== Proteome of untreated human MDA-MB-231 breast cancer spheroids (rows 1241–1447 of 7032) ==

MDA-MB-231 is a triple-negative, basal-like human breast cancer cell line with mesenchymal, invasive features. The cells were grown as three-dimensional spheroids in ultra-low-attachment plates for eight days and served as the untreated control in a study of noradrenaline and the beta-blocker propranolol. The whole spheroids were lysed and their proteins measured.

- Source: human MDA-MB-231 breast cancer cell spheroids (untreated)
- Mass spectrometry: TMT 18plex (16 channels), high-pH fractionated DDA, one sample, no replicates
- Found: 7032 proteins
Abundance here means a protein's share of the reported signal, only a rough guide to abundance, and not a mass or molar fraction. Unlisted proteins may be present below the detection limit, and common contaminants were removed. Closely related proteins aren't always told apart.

{"rank": 1241, "gene": "TOMM40", "name": "Mitochondrial import receptor subunit TOM40 homolog", "share (%)": 0.017}
{"rank": 1242, "gene": "KIF13B", "name": "Kinesin-like protein KIF13B", "share (%)": 0.017}
{"rank": 1243, "gene": "IVD", "name": "Isovaleryl-CoA dehydrogenase, mitochondrial", "share (%)": 0.017}
{"rank": 1244, "gene": "KDM3B", "name": "Lysine-specific demethylase 3B", "share (%)": 0.017}
{"rank": 1245, "gene": "SMARCA4", "name": "SWI/SNF-related matrix-associated actin-dependent regulator of chromatin subfamily A member 4", "share (%)": 0.017}
{"rank": 1246, "gene": "BAG6", "name": "Large proline-rich protein BAG6", "share (%)": 0.017}
{"rank": 1247, "gene": "AHCTF1", "name": "Protein ELYS", "share (%)": 0.017}
{"rank": 1248, "gene": "TLN2", "name": "Talin-2", "share (%)": 0.017}
{"rank": 1249, "gene": "PDCD11", "name": "Protein RRP5 homolog", "share (%)": 0.017}
{"rank": 1250, "gene": "TIAL1", "name": "Nucleolysin TIAR", "share (%)": 0.017}
{"rank": 1251, "gene": "MOV10", "name": "Helicase MOV-10", "share (%)": 0.017}
{"rank": 1252, "gene": "GBP2", "name": "Guanylate-binding protein 2", "share (%)": 0.017}
{"rank": 1253, "gene": "SUB1", "name": "Activated RNA polymerase II transcriptional coactivator p15", "share (%)": 0.017}
{"rank": 1254, "gene": "TXN", "name": "Thioredoxin", "share (%)": 0.017}
{"rank": 1255, "gene": "ARHGAP5", "name": "Rho GTPase-activating protein 5", "share (%)": 0.016}
{"rank": 1256, "gene": "ERO1A", "name": "ERO1-like protein alpha", "share (%)": 0.016}
{"rank": 1257, "gene": "OSBPL3", "name": "Oxysterol-binding protein-related protein 3", "share (%)": 0.016}
{"rank": 1258, "gene": "DDAH2", "name": "Putative hydrolase DDAH2", "share (%)": 0.016}
{"rank": 1259, "gene": "GNS", "name": "N-acetylglucosamine-6-sulfatase", "share (%)": 0.016}
{"rank": 1260, "gene": "TMSB10", "name": "Thymosin beta-10", "share (%)": 0.016}
{"rank": 1261, "gene": "OXSR1", "name": "Serine/threonine-protein kinase OSR1", "share (%)": 0.016}
{"rank": 1262, "gene": "PFAS", "name": "Phosphoribosylformylglycinamidine synthase", "share (%)": 0.016}
{"rank": 1263, "gene": "TPD52L2", "name": "Tumor protein D54", "share (%)": 0.016}
{"rank": 1264, "gene": "NME1", "name": "Nucleoside diphosphate kinase A", "share (%)": 0.016}
{"rank": 1265, "gene": "NPC2", "name": "NPC intracellular cholesterol transporter 2", "share (%)": 0.016}
{"rank": 1266, "gene": "IMPA1", "name": "Inositol monophosphatase 1", "share (%)": 0.016}
{"rank": 1267, "gene": "YKT6", "name": "Synaptobrevin homolog YKT6", "share (%)": 0.016}
{"rank": 1268, "gene": "SNRPG", "name": "Small nuclear ribonucleoprotein G", "share (%)": 0.016}
{"rank": 1269, "gene": "PSMD7", "name": "26S proteasome non-ATPase regulatory subunit 7", "share (%)": 0.016}
{"rank": 1270, "gene": "RAB3GAP2", "name": "Rab3 GTPase-activating protein non-catalytic subunit", "share (%)": 0.016}
{"rank": 1271, "gene": "UBE3C", "name": "Ubiquitin-protein ligase E3C", "share (%)": 0.016}
{"rank": 1272, "gene": "SBDS", "name": "Ribosome maturation protein SBDS", "share (%)": 0.016}
{"rank": 1273, "gene": "CMPK1", "name": "UMP-CMP kinase", "share (%)": 0.016}
{"rank": 1274, "gene": "LARS2", "name": "Leucine--tRNA ligase, mitochondrial", "share (%)": 0.016}
{"rank": 1275, "gene": "ENSEMBL:ENSBTAP00000007350", "name": "(Bos taurus) similar to Complement C4-A precursor", "share (%)": 0.016}
{"rank": 1276, "gene": "COPS4", "name": "COP9 signalosome complex subunit 4", "share (%)": 0.016}
{"rank": 1277, "gene": "OSBPL8", "name": "Oxysterol-binding protein-related protein 8", "share (%)": 0.016}
{"rank": 1278, "gene": "AKAP9", "name": "A-kinase anchor protein 9", "share (%)": 0.016}
{"rank": 1279, "gene": "NDUFA9", "name": "NADH dehydrogenase [ubiquinone] 1 alpha subcomplex subunit 9, mitochondrial", "share (%)": 0.016}
{"rank": 1280, "gene": "PLOD1", "name": "Procollagen-lysine,2-oxoglutarate 5-dioxygenase 1", "share (%)": 0.016}
{"rank": 1281, "gene": "OCIAD1", "name": "OCIA domain-containing protein 1", "share (%)": 0.016}
{"rank": 1282, "gene": "MAN2A1", "name": "Alpha-mannosidase 2", "share (%)": 0.016}
{"rank": 1283, "gene": "UBE2H", "name": "Ubiquitin-conjugating enzyme E2 H", "share (%)": 0.016}
{"rank": 1284, "gene": "NAA10", "name": "N-alpha-acetyltransferase 10", "share (%)": 0.016}
{"rank": 1285, "gene": "LAMB1", "name": "Laminin subunit beta-1", "share (%)": 0.016}
{"rank": 1286, "gene": "CMBL", "name": "Carboxymethylenebutenolidase homolog", "share (%)": 0.016}
{"rank": 1287, "gene": "SRSF4", "name": "Serine/arginine-rich splicing factor 4", "share (%)": 0.016}
{"rank": 1288, "gene": "RBM12B", "name": "RNA-binding protein 12B", "share (%)": 0.016}
{"rank": 1289, "gene": "FUS", "name": "RNA-binding protein FUS", "share (%)": 0.016}
{"rank": 1290, "gene": "RPL37A", "name": "Large ribosomal subunit protein eL43", "share (%)": 0.016}
{"rank": 1291, "gene": "KYAT3", "name": "Kynurenine--oxoglutarate transaminase 3", "share (%)": 0.016}
{"rank": 1292, "gene": "GALE", "name": "UDP-glucose 4-epimerase", "share (%)": 0.016}
{"rank": 1293, "gene": "ADAM10", "name": "Disintegrin and metalloproteinase domain-containing protein 10", "share (%)": 0.016}
{"rank": 1294, "gene": "RETSAT", "name": "All-trans-retinol 13,14-reductase", "share (%)": 0.016}
{"rank": 1295, "gene": "NAP1L4", "name": "Nucleosome assembly protein 1-like 4", "share (%)": 0.016}
{"rank": 1296, "gene": "HNRNPH3", "name": "Heterogeneous nuclear ribonucleoprotein H3", "share (%)": 0.016}
{"rank": 1297, "gene": "TXNL1", "name": "Thioredoxin-like protein 1", "share (%)": 0.016}
{"rank": 1298, "gene": "SUCLG1", "name": "Succinate--CoA ligase [ADP/GDP-forming] subunit alpha, mitochondrial", "share (%)": 0.016}
{"rank": 1299, "gene": "EPPK1", "name": "Epiplakin", "share (%)": 0.016}
{"rank": 1300, "gene": "GTF2F2", "name": "General transcription factor IIF subunit 2", "share (%)": 0.016}
{"rank": 1301, "gene": "CDC42BPB", "name": "Serine/threonine-protein kinase MRCK beta", "share (%)": 0.016}
{"rank": 1302, "gene": "DENR", "name": "Density-regulated protein", "share (%)": 0.016}
{"rank": 1303, "gene": "RPRD1B", "name": "Regulation of nuclear pre-mRNA domain-containing protein 1B", "share (%)": 0.016}
{"rank": 1304, "gene": "ZRANB2", "name": "Zinc finger Ran-binding domain-containing protein 2", "share (%)": 0.016}
{"rank": 1305, "gene": "PTPN23", "name": "Tyrosine-protein phosphatase non-receptor type 23", "share (%)": 0.016}
{"rank": 1306, "gene": "SIN3A", "name": "Paired amphipathic helix protein Sin3a", "share (%)": 0.016}
{"rank": 1307, "gene": "RAB21", "name": "Ras-related protein Rab-21", "share (%)": 0.016}
{"rank": 1308, "gene": "SEC24C", "name": "Protein transport protein Sec24C", "share (%)": 0.016}
{"rank": 1309, "gene": "AFDN", "name": "Afadin", "share (%)": 0.016}
{"rank": 1310, "gene": "ARPC5L", "name": "Actin-related protein 2/3 complex subunit 5-like protein", "share (%)": 0.016}
{"rank": 1311, "gene": "NKRF", "name": "NF-kappa-B-repressing factor", "share (%)": 0.016}
{"rank": 1312, "gene": "IK", "name": "Protein Red", "share (%)": 0.016}
{"rank": 1313, "gene": "WDR12", "name": "Ribosome biogenesis protein WDR12", "share (%)": 0.016}
{"rank": 1314, "gene": "CARM1", "name": "Histone-arginine methyltransferase CARM1", "share (%)": 0.016}
{"rank": 1315, "gene": "RB1", "name": "Retinoblastoma-associated protein", "share (%)": 0.016}
{"rank": 1316, "gene": "YWHAQ", "name": "14-3-3 protein theta", "share (%)": 0.016}
{"rank": 1317, "gene": "UNC45A", "name": "Protein unc-45 homolog A", "share (%)": 0.016}
{"rank": 1318, "gene": "ACTR1A", "name": "Alpha-centractin", "share (%)": 0.016}
{"rank": 1319, "gene": "RIC8A", "name": "Chaperone Ric-8A", "share (%)": 0.016}
{"rank": 1320, "gene": "ATP1B3", "name": "Sodium/potassium-transporting ATPase subunit beta-3", "share (%)": 0.016}
{"rank": 1321, "gene": "PRRC1", "name": "Protein PRRC1", "share (%)": 0.015}
{"rank": 1322, "gene": "GBA1", "name": "Lysosomal acid glucosylceramidase", "share (%)": 0.015}
{"rank": 1323, "gene": "PSMB5", "name": "Proteasome subunit beta type-5", "share (%)": 0.015}
{"rank": 1324, "gene": "G3BP2", "name": "Ras GTPase-activating protein-binding protein 2", "share (%)": 0.015}
{"rank": 1325, "gene": "NCBP1", "name": "Nuclear cap-binding protein subunit 1", "share (%)": 0.015}
{"rank": 1326, "gene": "NUP210", "name": "Nuclear pore membrane glycoprotein 210", "share (%)": 0.015}
{"rank": 1327, "gene": "WASHC5", "name": "WASH complex subunit 5", "share (%)": 0.015}
{"rank": 1328, "gene": "REXO2", "name": "Oligoribonuclease, mitochondrial", "share (%)": 0.015}
{"rank": 1329, "gene": "GOLGA2", "name": "Golgin subfamily A member 2", "share (%)": 0.015}
{"rank": 1330, "gene": "BZW2", "name": "eIF5-mimic protein 1", "share (%)": 0.015}
{"rank": 1331, "gene": "RANBP3", "name": "Ran-binding protein 3", "share (%)": 0.015}
{"rank": 1332, "gene": "MOGS", "name": "Mannosyl-oligosaccharide glucosidase", "share (%)": 0.015}
{"rank": 1333, "gene": "MOB1B", "name": "MOB kinase activator 1B", "share (%)": 0.015}
{"rank": 1334, "gene": "FXR1", "name": "RNA-binding protein FXR1", "share (%)": 0.015}
{"rank": 1335, "gene": "ADRM1", "name": "Proteasomal ubiquitin receptor ADRM1", "share (%)": 0.015}
{"rank": 1336, "gene": "DHRS4", "name": "Dehydrogenase/reductase SDR family member 4", "share (%)": 0.015}
{"rank": 1337, "gene": "PUM3", "name": "Pumilio homolog 3", "share (%)": 0.015}
{"rank": 1338, "gene": "SRM", "name": "Spermidine synthase", "share (%)": 0.015}
{"rank": 1339, "gene": "DIS3", "name": "Exosome complex exonuclease RRP44", "share (%)": 0.015}
{"rank": 1340, "gene": "BAG3", "name": "BAG family molecular chaperone regulator 3", "share (%)": 0.015}
{"rank": 1341, "gene": "LAMC1", "name": "Laminin subunit gamma-1", "share (%)": 0.015}
{"rank": 1342, "gene": "DDX24", "name": "ATP-dependent RNA helicase DDX24", "share (%)": 0.015}
{"rank": 1343, "gene": "GAPVD1", "name": "GTPase-activating protein and VPS9 domain-containing protein 1", "share (%)": 0.015}
{"rank": 1344, "gene": "HMGCL", "name": "Hydroxymethylglutaryl-CoA lyase, mitochondrial", "share (%)": 0.015}
{"rank": 1345, "gene": "MRPS5", "name": "Small ribosomal subunit protein uS5m", "share (%)": 0.015}
{"rank": 1346, "gene": "ENAH", "name": "Protein enabled homolog", "share (%)": 0.015}
{"rank": 1347, "gene": "PSMB4", "name": "Proteasome subunit beta type-4", "share (%)": 0.015}
{"rank": 1348, "gene": "RIGI", "name": "Antiviral innate immune response receptor RIG-I", "share (%)": 0.015}
{"rank": 1349, "gene": "PREP", "name": "Prolyl endopeptidase", "share (%)": 0.015}
{"rank": 1350, "gene": "H6PD", "name": "GDH/6PGL endoplasmic bifunctional protein", "share (%)": 0.015}
{"rank": 1351, "gene": "U2AF2", "name": "Splicing factor U2AF 65 kDa subunit", "share (%)": 0.015}
{"rank": 1352, "gene": "MRPL39", "name": "Large ribosomal subunit protein mL39", "share (%)": 0.015}
{"rank": 1353, "gene": "GOLGA5", "name": "Golgin subfamily A member 5", "share (%)": 0.015}
{"rank": 1354, "gene": "ADSL", "name": "Adenylosuccinate lyase", "share (%)": 0.015}
{"rank": 1355, "gene": "TRMT10C", "name": "tRNA methyltransferase 10 homolog C", "share (%)": 0.015}
{"rank": 1356, "gene": "CNPY3", "name": "Protein canopy homolog 3", "share (%)": 0.015}
{"rank": 1357, "gene": "DHX30", "name": "ATP-dependent RNA helicase DHX30", "share (%)": 0.015}
{"rank": 1358, "gene": "OS9", "name": "Protein OS-9", "share (%)": 0.015}
{"rank": 1359, "gene": "DECR1", "name": "2,4-dienoyl-CoA reductase [(3E)-enoyl-CoA-producing], mitochondrial", "share (%)": 0.015}
{"rank": 1360, "gene": "H2AC25", "name": "Histone H2A type 3", "share (%)": 0.015}
{"rank": 1361, "gene": "CPNE3", "name": "Copine-3", "share (%)": 0.015}
{"rank": 1362, "gene": "XPO5", "name": "Exportin-5", "share (%)": 0.015}
{"rank": 1363, "gene": "SRSF11", "name": "Serine/arginine-rich splicing factor 11", "share (%)": 0.015}
{"rank": 1364, "gene": "NUP160", "name": "Nuclear pore complex protein Nup160", "share (%)": 0.015}
{"rank": 1365, "gene": "MCTS1", "name": "Malignant T-cell-amplified sequence 1", "share (%)": 0.015}
{"rank": 1366, "gene": "AK3", "name": "GTP:AMP phosphotransferase AK3, mitochondrial", "share (%)": 0.015}
{"rank": 1367, "gene": "PLXNB2", "name": "Plexin-B2", "share (%)": 0.015}
{"rank": 1368, "gene": "NNMT", "name": "Nicotinamide N-methyltransferase", "share (%)": 0.015}
{"rank": 1369, "gene": "PPP2R2A", "name": "Serine/threonine-protein phosphatase 2A 55 kDa regulatory subunit B alpha isoform", "share (%)": 0.015}
{"rank": 1370, "gene": "MRPS23", "name": "Small ribosomal subunit protein mS23", "share (%)": 0.015}
{"rank": 1371, "gene": "SLC27A4", "name": "Long-chain fatty acid transport protein 4", "share (%)": 0.015}
{"rank": 1372, "gene": "PKN2", "name": "Serine/threonine-protein kinase N2", "share (%)": 0.015}
{"rank": 1373, "gene": "PMPCA", "name": "Mitochondrial-processing peptidase subunit alpha", "share (%)": 0.015}
{"rank": 1374, "gene": "POLR2A", "name": "DNA-directed RNA polymerase II subunit RPB1", "share (%)": 0.015}
{"rank": 1375, "gene": "RBM39", "name": "RNA-binding protein 39", "share (%)": 0.015}
{"rank": 1376, "gene": "PTGES3", "name": "Prostaglandin E synthase 3", "share (%)": 0.015}
{"rank": 1377, "gene": "PITPNA", "name": "Phosphatidylinositol transfer protein alpha isoform", "share (%)": 0.015}
{"rank": 1378, "gene": "OGFR", "name": "Opioid growth factor receptor", "share (%)": 0.015}
{"rank": 1379, "gene": "AGL", "name": "Glycogen debranching enzyme", "share (%)": 0.015}
{"rank": 1380, "gene": "RNH1", "name": "Ribonuclease inhibitor", "share (%)": 0.015}
{"rank": 1381, "gene": "NT5C2", "name": "Cytosolic purine 5'-nucleotidase", "share (%)": 0.015}
{"rank": 1382, "gene": "THYN1", "name": "Thymocyte nuclear protein 1", "share (%)": 0.015}
{"rank": 1383, "gene": "SYAP1", "name": "Synapse-associated protein 1", "share (%)": 0.015}
{"rank": 1384, "gene": "PBDC1", "name": "Protein PBDC1", "share (%)": 0.015}
{"rank": 1385, "gene": "AK2", "name": "Adenylate kinase 2, mitochondrial", "share (%)": 0.015}
{"rank": 1386, "gene": "BAIAP2", "name": "BAR/IMD domain-containing adapter protein 2", "share (%)": 0.015}
{"rank": 1387, "gene": "NMI", "name": "N-myc-interactor", "share (%)": 0.015}
{"rank": 1388, "gene": "FKBP2", "name": "Peptidyl-prolyl cis-trans isomerase FKBP2", "share (%)": 0.015}
{"rank": 1389, "gene": "LEMD2", "name": "LEM domain-containing protein 2", "share (%)": 0.015}
{"rank": 1390, "gene": "SGTA", "name": "Small glutamine-rich tetratricopeptide repeat-containing protein alpha", "share (%)": 0.015}
{"rank": 1391, "gene": "PCM1", "name": "Pericentriolar material 1 protein", "share (%)": 0.015}
{"rank": 1392, "gene": "MAPK14", "name": "Mitogen-activated protein kinase 14", "share (%)": 0.015}
{"rank": 1393, "gene": "SNX9", "name": "Sorting nexin-9", "share (%)": 0.015}
{"rank": 1394, "gene": "CHMP2B", "name": "Charged multivesicular body protein 2b", "share (%)": 0.015}
{"rank": 1395, "gene": "NHLRC2", "name": "NHL repeat-containing protein 2", "share (%)": 0.015}
{"rank": 1396, "gene": "LACTB", "name": "Serine beta-lactamase-like protein LACTB, mitochondrial", "share (%)": 0.015}
{"rank": 1397, "gene": "PSMA2", "name": "Proteasome subunit alpha type-2", "share (%)": 0.015}
{"rank": 1398, "gene": "RAB35", "name": "Ras-related protein Rab-35", "share (%)": 0.014}
{"rank": 1399, "gene": "PLS1", "name": "Plastin-1", "share (%)": 0.014}
{"rank": 1400, "gene": "TUBGCP2", "name": "Gamma-tubulin complex component 2", "share (%)": 0.014}
{"rank": 1401, "gene": "MRPS26", "name": "Small ribosomal subunit protein mS26", "share (%)": 0.014}
{"rank": 1402, "gene": "GIGYF2", "name": "GRB10-interacting GYF protein 2", "share (%)": 0.014}
{"rank": 1403, "gene": "ARHGAP35", "name": "Rho GTPase-activating protein 35", "share (%)": 0.014}
{"rank": 1404, "gene": "ACSS1", "name": "Acetyl-coenzyme A synthetase 2-like, mitochondrial", "share (%)": 0.014}
{"rank": 1405, "gene": "LARP4B", "name": "La-related protein 4B", "share (%)": 0.014}
{"rank": 1406, "gene": "PHPT1", "name": "14 kDa phosphohistidine phosphatase", "share (%)": 0.014}
{"rank": 1407, "gene": "PRPS1", "name": "Ribose-phosphate pyrophosphokinase 1", "share (%)": 0.014}
{"rank": 1408, "gene": "TM9SF3", "name": "Transmembrane 9 superfamily member 3", "share (%)": 0.014}
{"rank": 1409, "gene": "EXOC7", "name": "Exocyst complex component 7", "share (%)": 0.014}
{"rank": 1410, "gene": "NT5DC1", "name": "5'-nucleotidase domain-containing protein 1", "share (%)": 0.014}
{"rank": 1411, "gene": "DNAJB11", "name": "DnaJ homolog subfamily B member 11", "share (%)": 0.014}
{"rank": 1412, "gene": "ACOT1", "name": "Acyl-coenzyme A thioesterase 1", "share (%)": 0.014}
{"rank": 1413, "gene": "BLMH", "name": "Bleomycin hydrolase", "share (%)": 0.014}
{"rank": 1414, "gene": "TSN", "name": "Translin", "share (%)": 0.014}
{"rank": 1415, "gene": "COX5B", "name": "Cytochrome c oxidase subunit 5B, mitochondrial", "share (%)": 0.014}
{"rank": 1416, "gene": "SPTBN2", "name": "Spectrin beta chain, non-erythrocytic 2", "share (%)": 0.014}
{"rank": 1417, "gene": "NDUFB6", "name": "NADH dehydrogenase [ubiquinone] 1 beta subcomplex subunit 6", "share (%)": 0.014}
{"rank": 1418, "gene": "CPSF6", "name": "Cleavage and polyadenylation specificity factor subunit 6", "share (%)": 0.014}
{"rank": 1419, "gene": "RRP9", "name": "U3 small nucleolar RNA-interacting protein 2", "share (%)": 0.014}
{"rank": 1420, "gene": "RPS20", "name": "Small ribosomal subunit protein uS10", "share (%)": 0.014}
{"rank": 1421, "gene": "PRP4K", "name": "Serine/threonine-protein kinase PRP4 homolog", "share (%)": 0.014}
{"rank": 1422, "gene": "MRPS31", "name": "Small ribosomal subunit protein mS31", "share (%)": 0.014}
{"rank": 1423, "gene": "NUDT21", "name": "Cleavage and polyadenylation specificity factor subunit 5", "share (%)": 0.014}
{"rank": 1424, "gene": "SRSF9", "name": "Serine/arginine-rich splicing factor 9", "share (%)": 0.014}
{"rank": 1425, "gene": "MPRIP", "name": "Myosin phosphatase Rho-interacting protein", "share (%)": 0.014}
{"rank": 1426, "gene": "FUT8", "name": "Alpha-(1,6)-fucosyltransferase", "share (%)": 0.014}
{"rank": 1427, "gene": "EPS15L1", "name": "Epidermal growth factor receptor substrate 15-like 1", "share (%)": 0.014}
{"rank": 1428, "gene": "UBE2M", "name": "NEDD8-conjugating enzyme Ubc12", "share (%)": 0.014}
{"rank": 1429, "gene": "LIG3", "name": "DNA ligase 3", "share (%)": 0.014}
{"rank": 1430, "gene": "COPS5", "name": "COP9 signalosome complex subunit 5", "share (%)": 0.014}
{"rank": 1431, "gene": "EML2", "name": "Echinoderm microtubule-associated protein-like 2", "share (%)": 0.014}
{"rank": 1432, "gene": "FRYL", "name": "Protein furry homolog-like", "share (%)": 0.014}
{"rank": 1433, "gene": "MCCC2", "name": "Methylcrotonoyl-CoA carboxylase beta chain, mitochondrial", "share (%)": 0.014}
{"rank": 1434, "gene": "RPL18", "name": "Large ribosomal subunit protein eL18", "share (%)": 0.014}
{"rank": 1435, "gene": "MCM2", "name": "DNA replication licensing factor MCM2", "share (%)": 0.014}
{"rank": 1436, "gene": "TUBB", "name": "Tubulin beta chain", "share (%)": 0.014}
{"rank": 1437, "gene": "DDX54", "name": "ATP-dependent RNA helicase DDX54", "share (%)": 0.014}
{"rank": 1438, "gene": "CD151", "name": "CD151 antigen", "share (%)": 0.014}
{"rank": 1439, "gene": "CCDC50", "name": "Coiled-coil domain-containing protein 50", "share (%)": 0.014}
{"rank": 1440, "gene": "ERBIN", "name": "Erbin", "share (%)": 0.014}
{"rank": 1441, "gene": "NIPSNAP1", "name": "Protein NipSnap homolog 1", "share (%)": 0.014}
{"rank": 1442, "gene": "EXOC3", "name": "Exocyst complex component 3", "share (%)": 0.014}
{"rank": 1443, "gene": "UBA3", "name": "NEDD8-activating enzyme E1 catalytic subunit", "share (%)": 0.014}
{"rank": 1444, "gene": "HBS1L", "name": "HBS1-like protein", "share (%)": 0.014}
{"rank": 1445, "gene": "NAA25", "name": "N-alpha-acetyltransferase 25, NatB auxiliary subunit", "share (%)": 0.014}
{"rank": 1446, "gene": "MRPS27", "name": "Small ribosomal subunit protein mS27", "share (%)": 0.014}
{"rank": 1447, "gene": "RAP1B", "name": "Ras-related protein Rap-1b", "share (%)": 0.014}